== Proteome of the mucus secretion of the sea anemone Actinia fragacea (rows 1–203 of 814) ==

Sea anemones coat their bodies in mucus that protects against desiccation, fouling and pathogens and can carry toxins. Mucus was collected from Actinia fragacea taken from tide pools on the Portuguese coast. Proteins were identified against gene models of the related Actinia tenebrosa and other cnidarians, so their names come from homology.

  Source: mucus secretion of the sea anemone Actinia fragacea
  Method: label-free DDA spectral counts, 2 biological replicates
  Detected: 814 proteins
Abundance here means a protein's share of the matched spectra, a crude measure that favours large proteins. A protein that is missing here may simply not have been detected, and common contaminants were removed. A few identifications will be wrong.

1. B9W5G6 (DELTA-actitoxin-Afr1a)	3.7%
2. LOC116302485 (Major antigen-like) [A0A6P8ILG1]	3.7%
3. LOC116299520 (Myosin heavy chain, striated muscle-like isoform X1) [A0A6P8IE54]	2.3%
4. LOC116301916 (Actin, cytoplasmic-like) [A0A6P8IJM9]	1.8%
5. LOC116308157 (Spectrin alpha chain, non-erythrocytic 1-like) [A0A6P8J9G7]	1.2%
6. LOC116305872 (Filamin-A-like) [A0A6P8IWE9]	1.1%
7. LOC116287676 (scavenger receptor cysteine-rich domain superfamily protein-like) [A0A6P8H440]	0.97%
8. LOC116307794 (Myosin-10-like) [A0A6P8J216]	0.94%
9. LOC116290061 (Spectrin beta chain) [A0A6P8HCV3]	0.91%
10. A0A515MEN7 (DELTA-actitoxin-Afr1c)	0.75%
11. LOC116290938 (Uncharacterized protein LOC116290938) [A0A6P8HMQ5]	0.74%
12. LOC116306141 (Natterin-4-like) [A0A6P8IY19]	0.68%
13. LOC116303497 (Tubulin beta chain) [A0A6P8IPW0]	0.67%
14. LOC116305383 (Protocadherin-like protein) [A0A6P8IZC5]	0.64%
15. LOC116288695 (Tubulin alpha chain) [A0A6P8H7A4]	0.62%
16. LOC116288771 (Fructose-bisphosphate aldolase) [A0A6P8H7K2]	0.61%
17. LOC116297027 (Alpha-actinin-1-like) [A0A6P8HXB0]	0.57%
18. LOC116298974 (Microtubule-associated protein futsch-like) [A0A6P8ICI1]	0.55%
19. LOC116303070 (phosphoenolpyruvate carboxykinase (GTP)) [A0A6P8IMW7]	0.47%
20. LOC116303960 (Uncharacterized protein LOC116303960) [A0A6P8IT64]	0.47%
21. LOC116295041 (KappaPI-actitoxin-Avd3e-like) [A0A6P8HTQ4]	0.46%
22. LOC116304195 (Talin-2-like) [A0A6P8IU60]	0.46%
23. LOC116290559 (Peptidyl-glycine alpha-amidating monooxygenase B-like isoform X1) [A0A6P8HEP5]	0.43%
24. LOC116303168 (Radixin-like) [A0A6P8IQI0]	0.42%
25. LOC116303629 (Tropomyosin-like) [A0A6P8IPS3]	0.41%
26. LOC116288647 (Heat shock cognate 71 kDa protein) [A0A6P8HFH9]	0.39%
27. LOC116306312 (Uncharacterized protein LOC116306312) [A0A6P8J3P4]	0.38%
28. LOC116301324 (Deleted in malignant brain tumors 1 protein-like) [A0A6P8IHA4]	0.38%
29. LOC116295368 (Protein disulfide-isomerase) [A0A6P8I2E5]	0.37%
30. LOC116302482 (Major antigen-like) [A0A6P8ILJ0]	0.36%
31. LOC116287602 (GFP-like non-fluorescent chromoprotein FP595) [A0A6P8H3W9]	0.35%
32. LOC116301725 (Heat shock protein HSP 90-alpha-like) [A0A6P8IJR4]	0.35%
33. LOC116300251 (Gelsolin-like protein 1) [A0A6P8IEX9]	0.35%
34. LOC116309061 (Calmodulin-like protein 12) [A0A6P8J6M5]	0.35%
35. LOC116287637 (Glyoxylate reductase/hydroxypyruvate reductase) [A0A6P8H3Z9]	0.35%
36. LOC116292858 (Failed axon connections homolog) [A0A6P8HM51]	0.34%
37. LOC116305200 (Trefoil factor 2-like) [A0A6P8IY78]	0.33%
38. LOC116305499 (Neurogenic locus notch homolog protein 1-like isoform X1) [A0A6P8IW82]	0.33%
39. LOC116297526 (Enolase) [A0A6P8I1G4]	0.32%
40. LOC116297489 (Myosin-2 essential light chain-like) [A0A6P8I212]	0.31%
41. LOC116309075 (RNA-binding protein 25-like isoform X1) [A0A6P8J6Q8]	0.31%
42. LOC116294619 (Betaine--homocysteine S-methyltransferase 1-like) [A0A6P8HSE7]	0.3%
43. LOC116286609 (Uncharacterized protein LOC116286609) [A0A6P8H8E7]	0.29%
44. LOC116290139 (Uncharacterized protein LOC116290139) [A0A6P8H980]	0.29%
45. LOC116307796 (Aminopeptidase) [A0A6P8J852]	0.29%
46. LOC116304787 (14-3-3-like protein) [A0A6P8IWK4]	0.29%
47. LOC116296092 (Alpha-1,4 glucan phosphorylase) [A0A6P8HU41]	0.29%
48. LOC116289070 (Uncharacterized protein LOC116289070) [A0A6P8H8J2]	0.28%
49. LOC116296163 (Uncharacterized protein LOC116296163 isoform X1) [A0A6P8I4Z4]	0.28%
50. LOC116306377 (Cysteine and glycine-rich protein 1-like) [A0A6P8IYN5]	0.28%
51. LOC116305101 (ATP synthase subunit beta) [A0A6P8IV21]	0.28%
52. LOC116304863 (Endoplasmin-like) [A0A6P8IX34]	0.28%
53. LOC116292719 (Calpain-B-like isoform X1) [A0A6P8HTG6]	0.27%
54. LOC116300252 (Gelsolin-like protein 1 isoform X1) [A0A6P8IE70]	0.27%
55. LOC116297261 (Hemicentin-1-like) [A0A6P8I0R0]	0.27%
56. LOC116293823 (Vinculin) [A0A6P8HPZ5]	0.27%
57. A0A6P8HC43 (Actinia tenebrosa protease inhibitors)	0.27%
58. LOC116300772 (Catalase) [A0A6P8IFP3]	0.27%
59. LOC116288075 (Titin-like isoform X3) [A0A6P8HDK5]	0.27%
60. LOC116289168 (Retinal dehydrogenase 1-like) [A0A6P8HH62]	0.27%
61. LOC116305655 (Calmodulin-like protein 12) [A0A6P8IVY0]	0.26%
62. LOC116308019 (Nesprin-1-like) [A0A6P8J3K3]	0.26%
63. LOC116305270 (Chloride intracellular channel exc-4-like) [A0A6P8IYY3]	0.26%
64. LOC116298213 (Endoplasmic reticulum chaperone BIP) [A0A6P8IAZ2]	0.26%
65. P0DUW9 (DELTA-actitoxin-Afr1d)	0.26%
66. LOC116299999 (Phosphoglycerate kinase) [A0A6P8IBD6]	0.26%
67. LOC116289407 (Histone H4) [A0A6P8H706]	0.25%
68. LOC116286621 (Uncharacterized protein LOC116286621) [A0A6P8GZW3]	0.24%
69. LOC116295717 (Tropomyosin-2-like) [A0A6P8I3W1]	0.24%
70. P61915 (DELTA-actitoxin-Ate1a)	0.24%
71. LOC116295432 (EGF and laminin G domain-containing protein-like) [A0A6P8HRT5]	0.24%
72. LOC116299474 (CD109 antigen) [A0A6P8I7L3]	0.24%
73. LOC116305986 (Actin, cytoplasmic-like) [A0A6P8IXP3]	0.24%
74. LOC116302598 (Myophilin-like isoform X1) [A0A6P8IMJ4]	0.23%
75. LOC116308077 (Uncharacterized protein LOC116308077) [A0A6P8J941]	0.23%
76. LOC116305326 (Superoxide dismutase) [A0A6P8IYQ1]	0.23%
77. LOC116287130 (Uncharacterized protein LOC116287130 isoform X1) [A0A6P8HAV6]	0.23%
78. LOC116296968 (Nucleoside diphosphate kinase) [A0A6P8I8H1]	0.23%
79. LOC116288077 (Death-associated protein kinase 3-like) [A0A6P8H5A6]	0.23%
80. LOC116299876 (Glutamyl aminopeptidase-like) [A0A6P8IDN8]	0.22%
81. LOC116300146 (Glyceraldehyde-3-phosphate dehydrogenase) [A0A6P8I9T7]	0.22%
82. LOC116302420 (Aminopeptidase W07G4.4) [A0A6P8IMG4]	0.22%
83. LOC116301764 (Protein disulfide-isomerase) [A0A6P8IJX6]	0.22%
84. LOC116294198 (Translation elongation factor 2-like) [A0A6P8HY58]	0.22%
85. LOC116298753 (Tauropine dehydrogenase-like) [A0A6P8I762]	0.22%
86. LOC116297462 (Sorting nexin-2) [A0A6P8IA27]	0.22%
87. LOC116298803 (Integumentary mucin C.1-like) [A0A6P8IC48]	0.21%
88. LOC116299720 (Dynein heavy chain, cytoplasmic) [A0A6P8I8B9]	0.21%
89. LOC116292297 (Adenylyl cyclase-associated protein) [A0A6P8HGA7]	0.21%
90. LOC116299112 (Adenosylhomocysteinase) [A0A6P8I4X0]	0.21%
91. LOC116308055 (PDZ and LIM domain protein 5-like isoform X1) [A0A6P8J2Q6]	0.21%
92. LOC116294664 (Uncharacterized protein LOC116294664 isoform X1) [A0A6P8HZX9]	0.21%
93. LOC116290234 (Transgelin) [A0A6P8HBT5]	0.21%
94. LOC116293968 (Leukocyte elastase inhibitor-like) [A0A6P8HXD8]	0.21%
95. LOC116292777 (Vitelline membrane outer layer protein 1 homolog) [A0A6P8HLZ2]	0.21%
96. LOC116300248 (Gelsolin-like protein 1) [A0A6P8IA26]	0.2%
97. LOC116304834 (Peroxiredoxin-6-like) [A0A6P8IU89]	0.2%
98. LOC116306387 (Fimbrin) [A0A6P8J2J9]	0.2%
99. LOC116306116 (Uncharacterized protein LOC116306116) [A0A6P8IXB5]	0.2%
100. LOC116303332 (Clathrin heavy chain) [A0A6P8IR16]	0.2%
101. LOC116296688 (Uncharacterized protein LOC116296688) [A0A6P8HZ90]	0.19%
102. LOC116290152 (Ankyrin-3-like) [A0A6P8H994]	0.19%
103. LOC116295971 (Profilin) [A0A6P8HWP0]	0.19%
104. LOC116301660 (Rab GDP dissociation inhibitor) [A0A6P8IIN4]	0.19%
105. LOC116286544 (Fibronectin type III domain-containing protein-like) [A0A6P8GZP3]	0.19%
106. LOC116302246 (2,3-bisphosphoglycerate-independent phosphoglycerate mutase) [A0A6P8IKM3]	0.19%
107. LOC116300238 (Transaldolase) [A0A6P8IA19]	0.19%
108. LOC116302469 (Myosin regulatory light polypeptide 9-like) [A0A6P8ILE7]	0.19%
109. LOC116294613 (monoamine oxidase) [A0A6P8HP11]	0.18%
110. LOC116291719 (Aspartate aminotransferase) [A0A6P8HQA5]	0.18%
111. LOC116307079 (Ectonucleoside triphosphate diphosphohydrolase 1-like) [A0A6P8IZV8]	0.18%
112. LOC116297236 (Fascin) [A0A6P8I187]	0.18%
113. LOC116297504 (Betaine--homocysteine S-methyltransferase 1-like isoform X1) [A0A6P8I1E8]	0.18%
114. LOC116305731 (Neurocalcin homolog isoform X1) [A0A6P8IWQ5]	0.18%
115. LOC116287870 (Malate dehydrogenase) [A0A6P8H4G2]	0.18%
116. LOC116302752 (vesicle-fusing ATPase) [A0A6P8IMB3]	0.18%
117. LOC116290940 (Uncharacterized protein LOC116290940 isoform X2) [A0A6P8HMQ2]	0.17%
118. LOC116288248 (T-complex protein 1 subunit alpha) [A0A6P8H3E5]	0.17%
119. LOC116299282 (ATP synthase subunit alpha) [A0A6P8ICY6]	0.17%
120. LOC116303828 (Heat shock protein homolog) [A0A6P8ISI5]	0.17%
121. LOC116296731 (60 kDa heat shock protein, mitochondrial-like) [A0A6P8HZE9]	0.17%
122. LOC116307343 (Calreticulin) [A0A6P8J0L6]	0.17%
123. LOC116297729 (Protein CutA homolog) [A0A6P8I2X6]	0.17%
124. LOC116307851 (Uncharacterized protein LOC116307851) [A0A6P8J899]	0.17%
125. LOC116293930 (RNA helicase) [A0A6P8HNP3]	0.17%
126. LOC116302103 (Ubiquitin-ribosomal protein eS31 fusion protein) [A0A6P8IJS6]	0.17%
127. LOC116306661 (Polyamine oxidase 1-like) [A0A6P8J550]	0.17%
128. LOC116293970 (Coronin) [A0A6P8HXL0]	0.17%
129. LOC116299831 (Catenin alpha-2-like) [A0A6P8IB19]	0.17%
130. LOC116298808 (Cullin-associated NEDD8-dissociated protein 1-like isoform X1) [A0A6P8I7D8]	0.17%
131. LOC116299049 (Glycine-rich RNA-binding protein-like isoform X1) [A0A6P8I4P7]	0.17%
132. LOC116306201 (Actin-related protein 3) [A0A6P8J1Y2]	0.17%
133. LOC116303713 (Melanotransferrin-like) [A0A6P8IS45]	0.17%
134. LOC116303639 (Isocitrate dehydrogenase) [A0A6P8IQ88]	0.16%
135. LOC116286477 (ZP domain-containing protein-like) [A0A6P8H8V9]	0.16%
136. LOC116298244 (H(+)-transporting two-sector ATPase) [A0A6P8IB06]	0.16%
137. LOC116287411 (Uncharacterized protein LOC116287411 isoform X1) [A0A6P8HBS0]	0.16%
138. LOC116290231 (Uncharacterized protein LOC116290231) [A0A6P8HK77]	0.16%
139. A0A515MEM9 (DELTA-actitoxin-Afr1e)	0.16%
140. LOC116294644 (E1 ubiquitin-activating enzyme) [A0A6P8HP33]	0.16%
141. LOC116288374 (Malate dehydrogenase) [A0A6P8HEL0]	0.16%
142. LOC116287940 (Beta-hexosaminidase) [A0A6P8HD84]	0.16%
143. LOC116306424 (Calbindin-32-like isoform X1) [A0A6P8J2P9]	0.16%
144. LOC116308481 (Annexin) [A0A6P8JAL5]	0.16%
145. LOC116299150 (Calcyphosin-like protein) [A0A6P8ICR7]	0.16%
146. LOC116289398 (T-complex protein 1 subunit beta) [A0A6P8HHW9]	0.16%
147. LOC116290964 (Dehydrogenase/reductase SDR family member 6) [A0A6P8HG57]	0.16%
148. LOC116294079 (Metalloendopeptidase) [A0A6P8HM97]	0.16%
149. LOC116296285 (Lethal(2) giant larvae protein homolog 1-like isoform X1) [A0A6P8I5D4]	0.16%
150. LOC116298541 (Adenosine kinase) [A0A6P8IBL1]	0.16%
151. LOC116288230 (S-(hydroxymethyl)glutathione dehydrogenase) [A0A6P8HDZ0]	0.16%
152. LOC116299766 (Four and a half LIM domains protein 2-like) [A0A6P8IAU5]	0.16%
153. LOC116303199 (Uncharacterized protein LOC116303199) [A0A6P8IQL5]	0.16%
154. LOC116290673 (Actin-depolymerizing factor 3-like) [A0A6P8HLX2]	0.16%
155. LOC116307316 (Cytosolic non-specific dipeptidase-like isoform X1) [A0A6P8J1E9]	0.16%
156. LOC116305455 (transketolase) [A0A6P8IW28]	0.15%
157. LOC116303099 (Aminopeptidase) [A0A6P8IPN2]	0.15%
158. LOC116305890 (10-formyltetrahydrofolate dehydrogenase) [A0A6P8IXC6]	0.15%
159. LOC116298748 (Scavenger receptor cysteine-rich type 1 protein M130-like) [A0A6P8ID18]	0.15%
160. LOC116308679 (Guanylate-binding protein 2-like) [A0A6P8JF70]	0.15%
161. LOC116303685 (F-actin-capping protein subunit beta) [A0A6P8IPY4]	0.14%
162. LOC116305384 (protein disulfide-isomerase) [A0A6P8IV09]	0.14%
163. LOC116307558 (F-actin-capping protein subunit alpha) [A0A6P8JA57]	0.14%
164. LOC116297513 (Thimet oligopeptidase-like) [A0A6P8HZ08]	0.14%
165. LOC116301241 (Testin-like) [A0A6P8IHD7]	0.14%
166. LOC116302426 (Uncharacterized protein ZK1073.1-like) [A0A6P8IKT5]	0.14%
167. LOC116288607 (Uncharacterized protein LOC116288607) [A0A6P8HF99]	0.14%
168. LOC116301252 (40S ribosomal protein S3) [A0A6P8IHX1]	0.14%
169. LOC116307973 (phosphoglucomutase (alpha-D-glucose-1,6-bisphosphate-dependent)) [A0A6P8J8R7]	0.14%
170. LOC116295876 (Osteoclast-stimulating factor 1) [A0A6P8I444]	0.14%
171. LOC116286391 (Propionyl-CoA carboxylase alpha chain, mitochondrial) [A0A6P8GWY6]	0.14%
172. LOC116302270 (Fasciclin-2-like isoform X1) [A0A6P8ILU3]	0.13%
173. LOC116305500 (Uncharacterized protein LOC116305500) [A0A6P8IVI4]	0.13%
174. LOC116305206 (Sorcin-like isoform X1) [A0A6P8IVC6]	0.13%
175. LOC116304714 (Uncharacterized protein LOC116304714) [A0A6P8ITV1]	0.13%
176. LOC116300735 (Uncharacterized protein LOC116300735) [A0A6P8IFK0]	0.13%
177. LOC116290694 (T-complex protein 1 subunit theta) [A0A6P8HB09]	0.13%
178. LOC116304938 (PC3-like endoprotease variant B) [A0A6P8ITN1]	0.13%
179. LOC116294961 (Reticulocalbin-3) [A0A6P8HQ76]	0.13%
180. LOC116287357 (Uncharacterized protein LOC116287357) [A0A6P8H0D8]	0.13%
181. LOC116288931 (Flotillin-2a-like) [A0A6P8H8U5]	0.13%
182. LOC116288205 (NACHT domain- and WD repeat-containing protein 1-like isoform X1) [A0A6P8H377]	0.13%
183. LOC116288379 (Lipoxygenase homology domain-containing protein 1-like) [A0A6P8HEM2]	0.12%
184. LOC116306122 (T-complex protein 1 subunit gamma) [A0A6P8IY04]	0.12%
185. LOC116306100 (Lamin-A-like isoform X1) [A0A6P8IX95]	0.12%
186. LOC116308659 (Retinal dehydrogenase 1-like) [A0A6P8J5M4]	0.12%
187. LOC116307112 (Myotrophin-like) [A0A6P8J7P5]	0.12%
188. LOC116289479 (Glucose-6-phosphate 1-dehydrogenase) [A0A6P8HAY2]	0.12%
189. LOC116295375 (Rho GDP-dissociation inhibitor 3) [A0A6P8HUR1]	0.12%
190. LOC116296815 (Alpha-adducin-like) [A0A6P8HWJ8]	0.12%
191. LOC116308773 (Copper transport protein ATOX1) [A0A6P8J5W7]	0.12%
192. LOC116306881 (Hematopoietic prostaglandin D synthase-like isoform X1) [A0A6P8J0A8]	0.12%
193. LOC116293413 (Mucin-5AC-like) [A0A6P8HLS4]	0.12%
194. LOC116292641 (AP complex subunit beta) [A0A6P8HJ22]	0.12%
195. LOC116302738 (Ras-related protein Rab-1A) [A0A6P8ILU8]	0.12%
196. LOC116295620 (Uncharacterized protein LOC116295620 isoform X2) [A0A6P8HVI9]	0.12%
197. LOC116294986 (Uncharacterized protein LOC116294986) [A0A6P8HTI4]	0.12%
198. LOC116296881 (Protein FAM49B-like) [A0A6P8I001]	0.12%
199. LOC116296503 (Glutathione S-transferase DHAR1, mitochondrial-like) [A0A6P8HYC5]	0.12%
200. LOC116290246 (Transgelin-3-like) [A0A6P8H9H3]	0.11%
201. LOC116300680 (Uncharacterized protein LOC116300680 isoform X1) [A0A6P8IFD1]	0.11%
202. LOC116301225 (Sorting nexin) [A0A6P8IHR3]	0.11%
203. LOC116294080 (Tubulin alpha chain) [A0A6P8HPB0]	0.11%

The actinoporin DELTA-actitoxin-Afr1a shares the top of the list, and other toxin-like proteins such as Afr1c, a Natterin-4-like protein and a Kunitz-type KappaPI-actitoxin-like protein rank fairly high. A trefoil factor-like protein typical of mucous secretions is also present, at lower abundance. Abundant cytoskeletal proteins such as actin, myosin and spectrin suggest that the mucus carries shed cells or cell debris.